# PC 19:1

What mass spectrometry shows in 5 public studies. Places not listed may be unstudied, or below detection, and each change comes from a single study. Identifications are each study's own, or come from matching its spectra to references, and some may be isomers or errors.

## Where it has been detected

• blood plasma (Homo sapiens) | 2 studies
• sciatic nerve (Mus musculus) | 1 study
• blood plasma (Rattus norvegicus) | 1 study
• supraspinatus muscle (Rattus norvegicus) | 1 study
• distal colon (Rattus norvegicus) | 1 study